# Glycine max LOC100784576 (Phospholipid scramblase) [I1LP93]

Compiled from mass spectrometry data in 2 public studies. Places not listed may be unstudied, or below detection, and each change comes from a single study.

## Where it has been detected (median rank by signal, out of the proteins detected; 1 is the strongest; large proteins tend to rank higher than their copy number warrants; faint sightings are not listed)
- leaf	rank 4000 of 7200 (1 study)

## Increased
- flooding (2 days) vs non-flooded, in wild type, in roots including hypocotyl of 4-day-old soybean seedlings, cultivar Enrei: 2.1× (n=3)
- flooding (2 days) vs non-flooded, in mutant line, in roots including hypocotyl of 4-day-old soybean seedlings, flooding-tolerant mutant line: 1.8× (n=3)